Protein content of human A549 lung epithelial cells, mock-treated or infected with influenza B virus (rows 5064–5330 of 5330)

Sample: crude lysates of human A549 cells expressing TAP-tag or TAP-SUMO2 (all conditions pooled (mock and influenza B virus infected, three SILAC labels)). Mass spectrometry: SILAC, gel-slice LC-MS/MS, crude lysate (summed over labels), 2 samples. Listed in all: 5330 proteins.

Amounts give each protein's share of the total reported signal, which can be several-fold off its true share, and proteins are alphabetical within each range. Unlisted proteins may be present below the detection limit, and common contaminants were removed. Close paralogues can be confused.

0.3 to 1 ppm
Acyl-CoA dehydrogenase family member 10 (ACAD10); Actin-related protein 6 (ACTR6); Disintegrin and metalloproteinase domain-containing protein 9 (ADAM9); Activity-dependent neuroprotector homeobox protein 2 (ADNP2); N(4)-(beta-N-acetylglucosaminyl)-L-asparaginase (AGA); Cytosolic carboxypeptidase 1 (AGTPBP1); A-kinase anchor protein 10, mitochondrial (AKAP10); DNA oxidative demethylase ALKBH2 (ALKBH2); Ankyrin repeat domain-containing protein 39 (ANKRD39); AP-4 complex subunit beta-1 (AP4B1); AP-4 complex subunit mu-1 (AP4M1); AP-5 complex subunit sigma-1 (AP5S1); Arginine and glutamate-rich protein 1 (ARGLU1); Rho GTPase-activating protein 29 (ARHGAP29); V-type proton ATPase subunit d 2 (ATP6V0D2); V-type proton ATPase subunit G 1 (ATP6V1G1).
Zinc-alpha-2-glycoprotein (AZGP1); Biogenesis of lysosome-related organelles complex 1 subunit 5 (BLOC1S5); Transcription factor IIIB 90 kDa subunit (BRF1); Uncharacterized protein C1orf198 (C1orf198); Calmodulin-regulated spectrin-associated protein 3 (CAMSAP3); E3 ubiquitin-protein ligase CBL (CBL); Cyclin-Y (CCNY); CUB domain-containing protein 1 (CDCP1); Threonylcarbamoyladenosine tRNA methylthiotransferase (CDKAL1); Centrosome-associated protein CEP250 (CEP250); Centrosome-associated protein 350 (CEP350); Cilia- and flagella-associated protein 298 (CFAP298); Complement factor B (CFB); Chromodomain-helicase-DNA-binding protein 7 (CHD7); Metal transporter CNNM3 (CNNM3); Collagen alpha-2(V) chain (COL5A2).
DNA-directed RNA polymerase III subunit RPC9 (CRCP); Lambda-crystallin homolog (CRYL1); Cullin-7 (CUL7); CXXC-type zinc finger protein 1 (CXXC1); Cysteine-rich and transmembrane domain-containing protein 1 (CYSTM1); Probable ATP-dependent RNA helicase DDX49 (DDX49); Decreased expression in renal and prostate cancer protein (DERPC); Microprocessor complex subunit DGCR8 (DGCR8); Dedicator of cytokinesis protein 11 (DOCK11); Dipeptidyl peptidase 8 (DPP8); ER degradation-enhancing alpha-mannosidase-like protein 3 (EDEM3); Polycomb protein EED (EED); Etoposide-induced protein 2.4 homolog (EI24); Very long chain fatty acid elongase 2 (ELOVL2); Elongator complex protein 5 (ELP5); Histone acetyltransferase p300 (EP300).
Fanconi anemia core complex-associated protein 100 (FAAP100); Fanconi anemia group G protein (FANCG); F-box only protein 11 (FBXO11); Fermitin family homolog 1 (FERMT1); Peptidyl-prolyl cis-trans isomerase FKBP14 (FKBP14); Fos-related antigen 2 (FOSL2); Protein FRA10AC1 (FRA10AC1); FUN14 domain-containing protein 1 (FUNDC1); Galactocerebrosidase (GALC); HAUS augmin-like complex subunit 4 (HAUS4); HLA class I histocompatibility antigen, C alpha chain (HLA-C); Abasic site processing protein HMCES (HMCES); SWI/SNF-related matrix-associated actin-dependent regulator of chromatin subfamily E member 1-related (HMG20B); Hyaluronan mediated motility receptor (HMMR); 4-hydroxyphenylpyruvate dioxygenase-like protein (HPDL); Iron-sulfur cluster co-chaperone protein HscB (HSCB).
Huntingtin-interacting protein K (HYPK); Little elongation complex subunit 2 (ICE2); DNA-binding protein inhibitor ID-1 (ID1); Intraflagellar transport protein 172 homolog (IFT172); Integrator complex subunit 10 (INTS10); Integrator complex subunit 12 (INTS12); Interferon regulatory factor 9 (IRF9); Insulin receptor substrate 2 (IRS2); Josephin-2 (JOSD2); Histone acetyltransferase KAT2A (KAT2A); Sickle tail protein homolog (KIAA1217); Lumican (LUM); serine--tRNA ligase (M0R2C6); Mastermind-like protein 1 (MAML1); Microtubule-associated protein 1A (MAP1A); Mitogen-activated protein kinase kinase kinase kinase 3 (MAP4K3).
Metallo-beta-lactamase domain-containing protein 1 (MBLAC1); Calcium uniporter regulatory subunit MCUb, mitochondrial (MCUB); Mitochondrial calcium uniporter regulator 1 (MCUR1); Mediator of RNA polymerase II transcription subunit 30 (MED30); Mediator of RNA polymerase II transcription subunit 6 (MED6); Protein-L-histidine N-pros-methyltransferase (METTL9); Transcription termination factor 4, mitochondrial (MTERF4); Unconventional myosin-IXa (MYO9A); N-alpha-acetyltransferase 38, NatC auxiliary subunit (NAA38); Nuclear distribution protein nudE homolog 1 (NDE1); Nestin (NES); Nuclear factor of activated T-cells 5 (NFAT5); Transcriptional repressor NF-X1 (NFX1); Nicotinamide/nicotinic acid mononucleotide adenylyltransferase 1 (NMNAT1); Non-structural maintenance of chromosomes element 4 homolog A (NSMCE4A); Diphosphoinositol polyphosphate phosphohydrolase 3-beta (NUDT11/NUDT10).
Protein numb homolog (NUMB); Centriole and centriolar satellite protein OFD1 (OFD1); Origin recognition complex subunit 1 (ORC1); Origin recognition complex subunit 6 (ORC6); Protocadherin-9 (PCDH9); Polycomb group RING finger protein 5 (PCGF5); [Pyruvate dehydrogenase (acetyl-transferring)] kinase isozyme 3, mitochondrial (PDK3); 14 kDa phosphohistidine phosphatase (PHPT1); Phosphatidylinositol 4,5-bisphosphate 3-kinase catalytic subunit beta isoform (PIK3CB); Phosphatidylinositol 3-kinase regulatory subunit alpha (PIK3R1); Perilipin-2 (PLIN2); Plexin-D1 (PLXND1); Phosphomannomutase 1 (PMM1); DNA-directed RNA polymerase I subunit RPA12 (POLR1H); Serine/threonine-protein phosphatase 2A 55 kDa regulatory subunit B delta isoform (PPP2R2D); Peptidylprolyl isomerase domain and WD repeat-containing protein 1 (PPWD1).
Prolyl endopeptidase-like (PREPL); Proline-rich protein 11 (PRR11); Prostamide/prostaglandin F synthase (PRXL2B); Prostaglandin reductase 3 (PTGR3); Tyrosine-protein phosphatase non-receptor type 6 (PTPN6); Glutamyl-tRNA(Gln) amidotransferase subunit A, mitochondrial (QRSL1); Ras-related protein Rab-30 (RAB30); Ras-related protein Rab-4B (RAB4B); Ran-binding protein 10 (RANBP10); Rap1 GTPase-activating protein 1 (RAP1GAP); Transcription factor RelB (RELB); Roundabout homolog 1 (ROBO1); Ribonuclease P protein subunit p21 (RPP21); Pseudouridylate synthase RPUSD4, mitochondrial (RPUSD4); Selenoprotein H (SELENOH); SH3 domain-containing protein 19 (SH3D19).
Mitochondrial S-adenosylmethionine carrier protein (SLC25A26); Mitochondrial basic amino acids transporter (SLC25A29); Zinc transporter ZIP9 (SLC39A9); Sugar transporter SWEET1 (SLC50A1); Y+L amino acid transporter 2 (SLC7A6); SWI/SNF-related matrix-associated actin-dependent regulator of chromatin subfamily A-like protein 1 (SMARCAL1); Smad nuclear-interacting protein 1 (SNIP1); Protein spinster homolog 1 (SPNS1); Serine/threonine-protein kinase 32C (STK32C); Syntaxin-6 (STX6); Sushi domain-containing protein 2 (SUSD2); Synaptojanin-2-binding protein (SYNJ2BP); Transcription initiation factor TFIID subunit 12 (TAF12); Transcription initiation factor TFIID subunit 6 (TAF6); Transcription initiation factor TFIID subunit 8 (TAF8); RISC-loading complex subunit TARBP2 (TARBP2).
Deoxyribonuclease TATDN3 (TATDN3); Transcription factor 20 (TCF20); Tyrosyl-DNA phosphodiesterase 2 (TDP2); THAP domain-containing protein 11 (THAP11); TLE family member 5 (TLE5); Transmembrane protein 201 (TMEM201); Transmembrane protein 231 (TMEM231); Tonsoku-like protein (TONSL); Tubulin polyglutamylase complex subunit 1 (TPGS1); Tripartite motif-containing protein 26 (TRIM26); TSC22 domain family protein 2 (TSC22D2); Tetratricopeptide repeat protein 21B (TTC21B); Tetratricopeptide repeat protein 28 (TTC28); Alpha-tocopherol transfer protein-like (TTPAL); ubiquitinyl hydrolase 1 (USP13); UV radiation resistance-associated gene protein (UVRAG).
Very low-density lipoprotein receptor (VLDLR); Xylulose kinase (XYLB); Zinc finger and BTB domain-containing protein 38 (ZBTB38); Zinc finger E-box-binding homeobox 1 (ZEB1); Zinc finger C3H1 domain-containing protein (ZFC3H1); Zinc finger FYVE domain-containing protein 21 (ZFYVE21); Zinc finger MYM-type protein 6 (ZMYM6); Zinc finger protein OZF (ZNF146); Zinc finger protein 280D (ZNF280D); Zinc finger protein 316 (ZNF316); Zinc finger protein 460 (ZNF460); Zinc finger protein 507 (ZNF507); Box C/D snoRNA protein 1 (ZNHIT6).

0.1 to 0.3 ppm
Adhesion G protein-coupled receptor L2 (ADGRL2); Angiogenic factor with G patch and FHA domains 1 (AGGF1); Aryl hydrocarbon receptor (AHR); AT-rich interactive domain-containing protein 4A (ARID4A); Atlastin-1 (ATL1); BCL-6 corepressor (BCOR); Fanconi anemia group J protein (BRIP1); Carbonic anhydrase 2 (CA2); Cell cycle progression protein 1 (CCPG1); Centromere protein H (CENPH); Centromere protein P (CENPP); Centromere protein Q (CENPQ); Centromere protein T (CENPT).
Choline/ethanolaminephosphotransferase 1 (CEPT1); Contactin-associated protein 1 (CNTNAP1); Collagen alpha-1(VII) chain (COL7A1); Atypical kinase COQ8A, mitochondrial (COQ8A); DnaJ homolog subfamily B member 2 (DNAJB2); Dynein axonemal light chain 1 (DNAL1); Protein DOP1B (DOP1B); Protein dpy-30 homolog (DPY30); Ectopic P granules protein 5 homolog (EPG5); Epsin-2 (EPN2); Constitutive coactivator of peroxisome proliferator-activated receptor gamma (FAM120B); Fidgetin-like protein 1 (FIGNL1); Fructosamine-3-kinase (FN3K).
GATA zinc finger domain-containing protein 1 (GATAD1); Glycerol-3-phosphate acyltransferase 4 (GPAT4); Serine/threonine-protein kinase haspin (HASPIN); Chromatin-remodeling ATPase INO80 (INO80); Inositol polyphosphate 1-phosphatase (INPP1); Integrator complex subunit 6 (INTS6); Importin-13 (IPO13); Inositol 1,4,5-trisphosphate-gated calcium channel ITPR2 (ITPR2); Intersectin-1 (ITSN1); Lysine-specific demethylase 5B (KDM5B); Lysine-specific demethylase 5C (KDM5C); Uncharacterized protein KIAA1958 (KIAA1958); Kin of IRRE-like protein 1 (KIRREL1).
Methylcrotonoyl-CoA carboxylase subunit alpha, mitochondrial (MCCC1); Malignant fibrous histiocytoma-amplified sequence 1 (MFHAS1); Next to BRCA1 gene 1 protein (NBR1); Condensin-2 complex subunit H2 (NCAPH2); 5'-nucleotidase domain-containing protein 2 (NT5DC2); Programmed cell death protein 5 (PDCD5); PHD finger protein 23 (PHF23); Pleckstrin homology-like domain family B member 1 (PHLDB1); N-acetylglucosaminyl-phosphatidylinositol de-N-acetylase (PIGL); Polycystin-2 (PKD2); Pleckstrin homology domain-containing family G member 2 (PLEKHG2); Phosphatidylinositol 3,4,5-trisphosphate-dependent Rac exchanger 1 protein (PREX1); RANBP2-like and GRIP domain-containing protein 8 (RGPD8/RGPD5).
E3 ubiquitin-protein ligase RNF169 (RNF169); Signal-induced proliferation-associated 1-like protein 1 (SIPA1L1); Ski-like protein (SKIL); Sodium-dependent multivitamin transporter (SLC5A6); Son of sevenless homolog 1 (SOS1); Serine/threonine/tyrosine-interacting protein (STYX); Tectonin beta-propeller repeat-containing protein 2 (TECPR2); Transcription factor AP-4 (TFAP4); THAP domain-containing protein 10 (THAP10); Poly [ADP-ribose] polymerase tankyrase-1 (TNKS); Trafficking protein particle complex subunit 10 (TRAPPC10); Transient receptor potential cation channel subfamily M member 4 (TRPM4); Tetratricopeptide repeat protein 7A (TTC7A).
Transcription termination factor 1 (TTF1); Terminal uridylyltransferase 4 (TUT4); tRNA wybutosine-synthesizing protein 3 homolog (TYW3); tRNA wybutosine-synthesizing protein 5 (TYW5); Ubiquitin-conjugating enzyme E2 J2 (UBE2J2); Protein unc-13 homolog B (UNC13B); Ubiquitin carboxyl-terminal hydrolase 25 (USP25); Vesicle-associated membrane protein 4 (VAMP4); E3 SUMO-protein ligase ZBED1 (ZBED1); Zinc finger and BTB domain-containing protein 11 (ZBTB11); Zinc finger and BTB domain-containing protein 20 (ZBTB20); Zinc finger homeobox protein 3 (ZFHX3); Zinc finger protein with KRAB and SCAN domains 1 (ZKSCAN1).
Zinc finger protein 214 (ZNF214); Zinc finger protein 280C (ZNF280C); Zinc finger protein 444 (ZNF444); Zinc finger protein 865 (ZNF865).

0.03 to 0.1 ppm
Ankyrin-2 (ANK2); Bromodomain-containing protein 1 (BRD1); Dehydrogenase/reductase SDR family member 13 (DHRS13); FLYWCH-type zinc finger-containing protein 1 (FLYWCH1); Histone acetyltransferase KAT6A (KAT6A); Mediator of RNA polymerase II transcription subunit 13 (MED13); E3 ubiquitin-protein ligase Arkadia (RNF111); Sentrin-specific protease 6 (SENP6); Upstream stimulatory factor 1 (USF1); Zinc finger CCHC domain-containing protein 17 (ZCCHC17); Zinc fingers and homeoboxes protein 1 (ZHX1); Zinc finger protein 532 (ZNF532).